# Serpinf2 (Alpha-2-antiplasmin) in Mus musculus

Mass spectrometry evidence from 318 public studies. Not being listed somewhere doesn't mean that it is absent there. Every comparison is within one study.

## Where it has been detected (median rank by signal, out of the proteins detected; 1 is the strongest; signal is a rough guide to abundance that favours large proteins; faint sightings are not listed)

ascites	#43 of 1500 (2 studies, 31 to 55)
efferent mesenteric lymph	#30 of 350 (1 study)
afferent mesenteric lymph	#30 of 330 (1 study)
blood plasma	#36 of 450 (20 studies, middle half 31 to 46)
amniotic fluid	#51 of 530 (1 study)
blood serum	#44 of 350 (7 studies, 27 to 80)
synovial fluid	#110 of 2000 (1 study)
peritoneal fluid	#35 of 160 (1 study)
cerebrospinal fluid	#84 of 900 (8 studies, middle half 72 to 100)
urine	#100 of 1300 (2 studies, 85 to 120)
blood plasma (Mus musculus with Candida albicans)	#83 of 450 (1 study)
subcutaneous white adipose tissue	#380 of 6100 (3 studies, 350 to 630)
bronchoalveolar lavage fluid	#100 of 320 (5 studies, 54 to 190)
tendon	#590 of 3600 (1 study)
gonadal adipose tissue	#860 of 6400 (1 study)
subcutaneous adipose tissue	#860 of 6200 (2 studies, 740 to 980)
right atrium	#820 of 5500 (1 study)
adipose tissue	#910 of 6500 (1 study)
abscess interface (Mus musculus with Staphylococcus aureus)	#540 of 2200 (1 study)
cecal submucosal edema	#530 of 2100 (1 study)
kidney abscess (Mus musculus with Staphylococcus aureus)	#540 of 2100 (1 study)
epididymal white adipose tissue	#830 of 4800 (5 studies, 410 to 2200)
left atrium	#900 of 5500 (1 study)
heart infarct border zone	#660 of 2900 (1 study)
feces (microbial community with Mus musculus)	#340 of 750 (1 study)
aorta	#810 of 4000 (4 studies, 470 to 1900)
gonadal white adipose tissue	#420 of 1000 (1 study)
visceral adipose tissue	#1000 of 6300 (2 studies, 940 to 1200)
kidney cortex	#560 of 1800 (1 study)
pancreatic ductal adenocarcinoma xenograft (Homo sapiens with Mus musculus)	#760 of 2800 (1 study)
bone marrow	#1300 of 7600 (2 studies, 1100 to 1400)
saliva	#780 of 2700 (1 study)
cornea	#510 of 1100 (1 study)
back skin	#920 of 3600 (1 study)
rectus femoris muscle	#820 of 2700 (1 study)
sciatic nerve	#1200 of 5500 (6 studies, 650 to 1400)
neuroblastoma tumor	#1500 of 8200 (2 studies, 1300 to 1700)
lung	#1200 of 5700 (19 studies, middle half 970 to 1900)
soleus muscle	#1100 of 4500 (6 studies, 440 to 2000)
mammary xenograft tumor (Homo sapiens with Mus musculus)	#1600 of 8100 (1 study)
thoracic aorta	#1600 of 7900 (1 study)
intestine	#1400 of 6000 (4 studies, 700 to 3700)
embryo head	#1600 of 7400 (1 study)
ovary	#1500 of 6900 (2 studies, 980 to 2100)
heart	#1100 of 3700 (32 studies, middle half 910 to 1400)
brown adipose tissue	#1300 of 4500 (10 studies, middle half 1000 to 1800)
diaphragm	#1600 of 6100 (1 study)
heart left ventricle	#1400 of 4200 (5 studies, 850 to 1800)
skeletal muscle	#1300 of 3500 (14 studies, middle half 980 to 1600)
gastrocnemius muscle	#1400 of 3800 (4 studies, 1000 to 1800)
forepaw	#1300 of 3500 (1 study)
kidney	#1700 of 5500 (22 studies, middle half 1300 to 1900)
skin	#1200 of 2600 (4 studies, 510 to 1700)
kidney (Mus musculus with Mouse kidney parvovirus)	#1100 of 2100 (1 study)
liver	#1700 of 5100 (78 studies, middle half 1300 to 1900)
hepatocytes	#2000 of 6600 (3 studies, 1700 to 4600)
paw skin	#2100 of 6900 (2 studies, 1900 to 2200)
lung tumor	#1800 of 5000 (2 studies, 730 to 2800)
left ventricle	#1800 of 4800 (5 studies, 980 to 2200)
quadriceps muscle	#1600 of 4000 (3 studies, 950 to 2400)
peripheral nerve	#1400 of 2900 (1 study)
right ventricle	#1800 of 4800 (4 studies, 840 to 2600)
testis	#2100 of 5900 (7 studies, 720 to 3400)
cecal contents (microbial community with Mus musculus)	#1200 of 1800 (1 study)
fetal liver HSPCs	#1700 of 3800 (1 study)
triceps brachii muscle	#1300 of 2000 (1 study)
primary hepatocytes	#2000 of 4900 (2 studies, 1800 to 2200)
pancreas	#2500 of 7400 (2 studies, 2500 to 2600)
spleen	#2600 of 7500 (9 studies, middle half 1800 to 3000)
stomach	#2700 of 7700 (3 studies, 2400 to 3000)
colon	#2400 of 5700 (6 studies, 2000 to 3100)
muscle	#1900 of 3500 (1 study)
dorsal root ganglion	#3000 of 8800 (2 studies, 2900 to 3200)
muscle-tendon junction	#1900 of 3400 (1 study)
cardiac outflow tract	#2700 of 6200 (1 study)
submandibular gland	#2200 of 3900 (1 study)
spinal cord	#2000 of 3300 (3 studies, 1900 to 4200)
jejunum	#3100 of 7600 (2 studies, 1600 to 4600)
liver endothelial cells	#2300 of 4100 (1 study)
sublingual gland	#2300 of 3900 (1 study)
colon epithelial cells	#3400 of 7700 (1 study)
small intestine	#2900 of 5200 (1 study)
cecum	#2600 of 4200 (1 study)
large intestine	#3600 of 7300 (1 study)
thymus	#3800 of 7900 (2 studies, 3200 to 4500)
kidney tubules	#3600 of 6600 (1 study)
neocortex	#3400 of 5100 (1 study)
hippocampal graft (Homo sapiens with Mus musculus)	#4100 of 7600 (1 study)
splenic red pulp macrophages	#3900 of 6400 (1 study)
posterior presomitic mesoderm	#4300 of 7400 (1 study)
cerebral cortex	#4300 of 7000 (2 studies, 3600 to 4900)
proximal colon	#4000 of 5900 (1 study)
brain	#4400 of 7400 (9 studies, middle half 4200 to 4700)
hypothalamus	#4100 of 6300 (3 studies, 4000 to 4800)
hippocampus	#4400 of 7000 (4 studies, 4000 to 4500)
ileum	#4100 of 6100 (1 study)
liver sinusoidal endothelial cells	#4300 of 6500 (1 study)
anterior presomitic mesoderm	#5000 of 7500 (1 study)
spinal cord macrophages	#5500 of 8400 (1 study)
gonadal white adipocytes	#5300 of 7600 (1 study)
thalamus	#6200 of 8800 (1 study)

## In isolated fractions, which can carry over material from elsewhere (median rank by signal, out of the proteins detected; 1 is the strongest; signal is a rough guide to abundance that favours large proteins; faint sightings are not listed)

blood serum, depleted of abundant proteins	#41 of 740 (5 studies, 20 to 89)
blood serum, HDL	#43 of 610 (1 study)
blood plasma, depleted of abundant proteins	#32 of 130 (2 studies, 14 to 50)
blood serum, glycoprotein enrichment	#69 of 600 (1 study)
blood plasma, extracellular vesicles (Mus musculus with Homo sapiens with Plasmodium vivax)	#46 of 250 (1 study)
blood plasma, extracellular vesicles	#130 of 1500 (3 studies, 56 to 270)
blood plasma, VLDL	#63 of 240 (1 study)
blood serum, VLDL	#150 of 960 (1 study)
liver, extracellular matrix	#290 of 2800 (1 study)
heart left ventricle, soluble fraction	#580 of 3800 (1 study)
liver, cytoplasm	#1400 of 6600 (1 study)
lung, nuclear extract	#1500 of 7400 (1 study)
gastrocnemius muscle, soluble fraction	#1200 of 4300 (1 study)
kidney, nuclear extract	#1800 of 7200 (1 study)

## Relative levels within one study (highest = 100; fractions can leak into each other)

right atrium 100, left atrium 78, right ventricle 44, left ventricle 43
liver 100, kidney 78, brain 30
tendon 100, skeletal muscle 34, muscle-tendon junction 17
liver 100, kidney 98, brain 32
subcutaneous white adipose tissue 100, gonadal adipose tissue 66, heart 49, lung 44, down to brain 7
sciatic nerve 100, paw skin 36, dorsal root ganglion 24, dorsal spinal cord 4

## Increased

tibial bone marrow of adult male C57BL/6JCrl mice; adenine-induced chronic kidney disease vs control diet, both vehicle-treated: 1.8× (n=5)
decellularized extracellular matrix of colon from mice; DSS colitis day 10 vs healthy: 5.8× (n=5)
EpCAM+ colonic epithelial cells sorted from distal colon of C57BL/6 mice; C. rodentium-attached vs non-attached cells, wild-type infection at 6 dpi: 2.9× (n=3)
EpCAM+ colonic epithelial cells sorted from distal colon of C57BL/6 mice; C. rodentium-attached vs non-attached cells, CRM12 infection at 6 dpi: 2.4× (n=3)
distal colon of mice; treated vs untreated: 2.5× (n=8)
kidney of adult mice; unilateral ureteral obstruction vs sham operation: 9.9× (n=5)
kidney of male mice; ischemia-reperfusion injury vs sham, both on control diet: 1.9× (n=3)
mitochondria isolated from liver of adult C3H/HeJ mice; DEN-induced tumor vs saline-treated liver: 1.9× (n=8)
liver of BALB/c nude mice; SEKI melanoma xenograft cachexia vs tumour-free controls, females: 1.4× (n=2)
liver of BALB/c nude mice; SEKI melanoma xenograft cachexia vs tumour-free controls, males: 1.3× (n=2)
liver of LAP-tTA/tetO-MYC mice; MYC-driven hepatocellular carcinoma (MYC on) vs normal liver (MYC off): 2.8× (n=9)
liver of mice; advanced NASH (fibrotic) vs normal: 1.8× (n=8)
lung of adult male C57BL/6 mice; LPS plus insulin vs saline control: 1.6× (n=3)
lung tissue of mice; bleomycin vs saline, in Vcan heterozygous mice: 15× (n=3)
lung of adult C57BL/6J mice; bleomycin (21 days) vs PBS, in wild type: 1.9× (n=3)
pancreas of mice; cerulein-induced acute pancreatitis vs sham: 3× (n=6)
proximal colon of mice; treated vs untreated: 2.4× (n=8)
right ventricle of mice; Pkp2 conditional knockout vs control: 1.5× (n=5)
right ventricle of male C57BL/6J mice; old (20 months) vs young (3 months): 1.7× (n=5)
skin of mice; skin incision vs sham: 4.8× (n=3)
tears of adult female mice; corneal abrasion (18 h) vs basal, in Pax6+/- mutant mice: 16× (n=5)
testis of 11-month-old male mice; human aromatase overexpression (AROM+) vs wild type: 3.4× (n=3)

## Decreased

blood plasma of male C57BL/6J mice; high-fat diet vs chow diet, both without exercise: 1.5× (n=11)
blood plasma of C57BL/6J wild-type mice; Candida albicans infection vs naive, in wild-type mice: 1.7× (n=6)
blood plasma of 8-week-old C57BL/6J wild-type mice; yeast infection (72 h) vs naive, in wild-type mice: 1.7× (n=6)
blood plasma of haptoglobin-knockout mice; 5 days after Trypanosoma brucei brucei infection vs before infection, in haptoglobin-knockout mice: 2× (n=4)
blood plasma of C57BL/6 (Black) mice; 12 days after Trypanosoma brucei brucei infection vs before infection, in control Black mice: 1.9× (n=3)
serum of adult male DBA/2 mice; malaria-associated ARDS at 9 days post-infection vs uninfected control: 1.5× (n=4)
TCA/acetone-precipitated serum of adult male DBA/2 mice; malaria-associated ARDS at 7 days post-infection vs uninfected control: 2× (n=4)
TCA/acetone-precipitated serum of adult male DBA/2 mice; malaria-associated ARDS at 9 days post-infection vs uninfected control: 1.9× (n=4)
epididymal visceral white adipose tissue of mice; 8 weeks high-fat diet vs 8 weeks regular chow: 2.2× (n=5)
epididymal visceral white adipose tissue of mice; 4 weeks high-fat diet then 4 weeks chow vs 8 weeks regular chow: 3.2× (n=5)
hearts of adult C57BL/6J mice; Alpk3 W1538X mutant (control AAV9) vs wild type: 1.6× (n=5)
primary hepatocytes isolated from mouse liver, cultured; Lrrc58 siRNA B vs scramble siRNA: 1.5× (n=5)
kidney of C57BL/6J mice; 4 weeks vs 1 week of age: 2.3× (n=10)
ultrapure mitochondria isolated from liver of adult male C57BL/6N mice on a chow diet; IMT vs vehicle, both on a chow diet: 1.6× (n=3)
liver of C57BL/6J mice; 4 weeks vs 1 week of age: 1.8× (n=10)
liver of mice; liver-specific Lonp1 knockout vs wild type: 2.9× (n=3)
liver of mice; partial hepatectomy vs control: 1.5× (n=7)
lung of adult C57BL/6J mice; Adh5 knockout vs wild type, both bleomycin-treated: 1.6× (n=3)
lung of mice; Bothrops jararaca venom (3 h) vs saline: 1.5× (n=6)
allograft tumors of mouse melanoma cells grown in C57BL/6 mice; Ndufs4 knockout vs non-targeting control: 1.8× (n=4)
primary hepatocytes isolated from liver of adult male C57BL/6NTac mice and 2D-cultured vs liver of adult male C57BL/6NTac mice; 24 h 2D culture of primary hepatocytes vs whole liver: 3.3× (n=8)
back skin of adult mice; zileuton vs vehicle gel, both with imiquimod: 1.6× (n=6)

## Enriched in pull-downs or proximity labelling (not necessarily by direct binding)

lysosome immunoprecipitates from liver of adult mice; LysoTag (L+) lysosome IP vs control (L-) IP: 43× (n=3)

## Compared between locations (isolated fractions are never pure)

Mus musculus; dorsal spinal cord vs dorsal root ganglia: 6.1× lower (n=6)
Mus musculus; kidney vs brain: 2.6× higher (n=2)
Mus musculus; kidney vs brain: 3× higher (n=2)
Mus musculus nuclear extract; kidney vs liver, ZT4: 2.8× higher (n=3)
Mus musculus nuclear extract; kidney vs liver, ZT7: 2.3× higher (n=3)
heart tissue of mice; left atrium vs left ventricle: 1.8× higher (n=3)
Mus musculus; liver vs brain: 3.3× higher (n=2)
Mus musculus; liver vs brain: 3.1× higher (n=2)
Mus musculus nuclear extract; lung vs liver, ZT7: 5.3× higher (n=3)
Mus musculus nuclear extract; lung vs liver, ZT10: 3× higher (n=3)
heart tissue of mice; right atrium vs right ventricle: 2.3× higher (n=3)
soleus muscle of mice, dissected into parts; tendon vs central muscle: 3.3× higher (n=4)
soleus muscle of mice, dissected into parts; tendon vs muscle-tendon junction: 4.5× higher (n=4)